== Rv0801 (Conserved protein), Mycobacterium tuberculosis [O06633] ==

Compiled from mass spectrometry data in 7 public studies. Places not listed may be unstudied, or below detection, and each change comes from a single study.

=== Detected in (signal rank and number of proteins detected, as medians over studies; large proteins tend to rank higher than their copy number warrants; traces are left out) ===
• cultured cells: no. 410 of 2200 (6 studies, 130 to 640)

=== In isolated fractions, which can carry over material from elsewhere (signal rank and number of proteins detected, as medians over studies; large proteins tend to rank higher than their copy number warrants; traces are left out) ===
• cultured cells, culture medium: no. 130 of 760 (2 studies, 120 to 140)

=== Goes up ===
• acid stress pH 4.5 vs pH 6.5 — culture filtrate of Mycobacterium tuberculosis clinical isolate S169 cultures — 2.9× (n=3)

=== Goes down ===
• zinc-limited vs zinc-replete medium — Mycobacterium tuberculosis H37Rv cultures in Sauton's medium — 2.1× (n=3)
• corramycin (0.125x MIC, 5 d) vs DMSO — Mycobacterium tuberculosis H37Ra cells grown in 7H9 medium with OADC — 1.8× (n=4)